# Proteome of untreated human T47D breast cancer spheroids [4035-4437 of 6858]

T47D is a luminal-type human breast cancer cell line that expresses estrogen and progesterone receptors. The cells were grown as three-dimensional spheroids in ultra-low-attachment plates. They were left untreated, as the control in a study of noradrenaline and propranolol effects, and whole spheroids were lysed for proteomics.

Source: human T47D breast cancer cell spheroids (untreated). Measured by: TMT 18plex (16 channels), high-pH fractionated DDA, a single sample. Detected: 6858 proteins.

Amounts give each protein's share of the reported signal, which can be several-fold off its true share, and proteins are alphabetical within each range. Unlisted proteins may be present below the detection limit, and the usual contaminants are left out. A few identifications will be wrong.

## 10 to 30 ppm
• ABCA12
• ABLIM1
• ACBD6
• ACYP2
• ADCY6
• ADO
• AGFG2
• AHR
• AIDA
• ALG13
• ALG5
• AMDHD2
• ANKRD13A
• ANKRD52
• AP3M2
• APTX
• ARAP1
• ARHGAP18
• ARHGAP21
• ARL1
• ARL6IP4
• ARL8B
• ARMCX1
• ARPIN
• ARSA
• ASAP2
• ASDURF
• ASMTL
• ATG5
• ATL1
• ATPAF1
• ATXN3
• B4GALT1
• B4GALT4
• BCL10
• BIRC2
• BSPRY
• BUB1B
• C11orf52
• C1GALT1C1
• C1orf50
• C2CD2L
• C8orf33
• CA8
• CAAP1
• CARNMT1
• CASC3
• CBR4
• CCNA2
• CCNB2
• CCPG1
• CDK13
• CENPB
• CENPE
• CEP97
• CFAP298
• CGREF1
• CHAF1B
• CHCHD4
• CHD1L
• CHEK2
• CMC1
• CMSS1
• COL18A1
• COL6A1
• COMMD2
• COPS7B
• COPZ1
• CRADD
• CRELD1
• CROT
• CRYAB
• CSNK1G3
• CTTNBP2NL
• CUEDC2
• CYP20A1
• DAG1
• DAXX
• DCTN5
• DDX49
• DDX55
• DHRS13
• DHX33
• DLG3
• DMAC2
• DMXL1
• DNAJB12
• DOCK1
• DPH1
• DTNA
• DVL3
• EAPP
• EBP
• EIF2D
• ELMO3
• ELOVL5
• ELP4
• EMC10
• EMC3
• EMC4
• EML1
• ENSEMBL:ENSBTAP00000023055 (Bos taurus) 68 kDa protein
• EP300
• EP400
• EPB41
• EPN2
• ERCC2
• ERG28
• EXD2
• EXOC6B
• FAM118B
• FAM174B
• FAM210B
• FAM234A
• FAM83B
• FBXO28
• FBXO38
• FBXO6
• FCGRT
• FCSK
• FKBPL
• FOCAD
• FRMD8
• GALNT11
• GATAD2A
• GATB
• GDE1
• GGA1
• GLRX5
• GMPR2
• GNAI3
• GNB1
• GNMT
• GOLGA7
• GPAT4
• GPR107
• GPSM1
• HABP4
• HEATR6
• HIRIP3
• HLA-B
• HMCES
• HPF1
• HSCB
• HSD3B7
• IFT81
• IGBP1
• IGSF3
• INTS10
• INTS4
• INTS6
• INTS7
• IPO8
• IQSEC2
• IRF2
• ISY1
• IVNS1ABP
• JAGN1
• JMJD1C
• KATNA1
• KCTD10
• KEAP1
• KIF1C
• KIF20B
• KIF22
• KLHDC4
• KLHL22
• KMT2D
• LAMTOR2
• LENG1
• LENG8
• LGALS8
• LIN28A
• LLGL1
• LPCAT3
• LPIN3
• LRCH3
• LRRC1
• LTV1
• MAGI1
• MALSU1
• MAN2B2
• MAN2C1
• MAOB
• MAP2K7
• MAP3K1
• MAPK8
• MAPKAPK3
• MCM3AP
• MCU
• MED16
• MED17
• MED27
• METTL1
• METTL14
• METTL15
• METTL2B
• MFF
• MGMT
• MIB1
• MICAL3
• MICALL2
• MID1
• MINK1
• MKRN2
• MLKL
• MOB4
• MOCS3
• MORC3
• MRGBP
• MRPL11
• MRPL23
• MRPL35
• MRPL41
• MRPS24
• MSRA
• MT-ATP6
• MT-ND4
• MTA3
• MTIF3
• MTM1
• MTMR9
• MTRES1
• MTX3
• MYO19
• NAA40
• NAAA
• NAV1
• NDUFS4
• NEBL
• NELFCD
• NF2
• NFATC2IP
• NFIA
• NGDN
• NHP2
• NKTR
• NME7
• NOP9
• NOS1AP
• NOTCH3
• NR2F6
• NRBP1
• NSD3
• NSMCE2
• NSMCE3
• NT5DC3
• NUDT3
• NUP43
• OARD1
• OCIAD2
• ORC3
• OSBPL10
• PAFAH2
• PAIP2
• PARP9
• PCBD2
• PCDHB2
• PCF11
• PDE4DIP
• PDLIM2
• PDLIM7
• PGS1
• PHACTR1
• PIK3C3
• PITHD1
• PKN1
• PLD1
• PLD2
• PLEKHA2
• PLEKHD1
• PLPP6
• PNISR
• PNPLA8
• POLA1
• POLR1C
• POLR2L
• POLR3C
• PON3
• POP4
• PPFIA3
• PPM1F
• PPP2R1B
• PPP2R5C
• PRPF38B
• PSMG1
• PTPRJ
• PUDP
• RAB29
• RAB43
• RAB4B
• RAB5A
• RAB6B
• RAI1
• RBM42
• RBM45
• RCC1L
• RCOR3
• REFSEQ:XP_001252647 (Bos taurus) similar to endopin 2B
• RELCH
• RHOT2
• RIOK3
• RIOX2
• RNASET2
• RNF31
• RPS6KA2
• RTCA
• RWDD4
• S100A16
• SAP130
• SAR1B
• SCAMP2
• SEC14L1
• SEMA4B
• SERINC3
• SETX
• SF3B4
• SHPK
• SIN3B
• SIPA1L1
• SLC25A15
• SLC29A1
• SLC30A1
• SLC30A7
• SLC4A2
• SLC5A3
• SLC6A6
• SLFN11
• SMAP2
• SMARCA2
• SMC5
• SMC6
• SMIM12
• SNRPC
• SNX18
• SOAT1
• SPAG7
• SPC24
• SPC25
• SPDL1
• SPOUT1
• SPTBN4
• SRXN1
• STK25
• STK26
• STK4
• STRN4
• STXBP4
• TAF9B
• TBC1D1
• TCF25
• TDRD7
• TIMELESS
• TIMM10
• TIMM13
• TIMM17A
• TIMM29
• TIMP2
• TIMP3
• TK2
• TMEM30A
• TMEM68
• TMEM9B
• TMT1B
• TOPBP1
• TRAPPC1
• TRAPPC9
• TRIM16
• TRIM32
• TRPT1
• TSPAN15
• TTC13
• TTC17
• TTC38
• TUBB2A
• TXNDC12
• TYMS
• UBAC2
• UBE2D2
• UBE2G1
• UFSP2
• USP48
• UTP18
• VKORC1L1
• VPS72
• WDFY1
• WDR13
• WDR45
• WDR74
• WWP2
• XPNPEP3
• XYLB
• YBX3
• YJU2
• ZBTB8OS
• ZCRB1
• ZDHHC17
• ZDHHC20
• ZNF316
• ZNF318
• ZNF598
• ZNF629
• ZNFX1